## Schizosaccharomyces pombe Pre-rRNA-processing protein tsr2 (tsr2)

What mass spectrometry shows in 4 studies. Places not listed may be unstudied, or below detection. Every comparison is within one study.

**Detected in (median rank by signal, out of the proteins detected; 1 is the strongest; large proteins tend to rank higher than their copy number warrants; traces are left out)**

- cultured cells | no. 1500 of 3000 (2 studies, 1300 to 1800)

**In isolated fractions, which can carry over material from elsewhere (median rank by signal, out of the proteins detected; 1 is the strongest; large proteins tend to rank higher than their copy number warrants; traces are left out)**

- cultured cells, culture medium | no. 620 of 2800 (1 study)

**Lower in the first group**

- Schizosaccharomyces pombe whole-cell lysates; phosphate-free medium for 4 h vs before starvation: 1.5×
- Schizosaccharomyces pombe whole-cell lysates; phosphate-free medium for 8 h vs before starvation: 2.1×
- Schizosaccharomyces pombe whole-cell lysates; phosphate-free medium for 12 h vs before starvation: 2×
- Schizosaccharomyces pombe whole-cell lysates; phosphate-free medium for 24 h vs before starvation: 1.9×
- culture medium of Schizosaccharomyces pombe cells grown in defined synthetic medium for 12 h; phosphate starvation for 12 h vs phosphate-replete medium: 3.2× (n=3)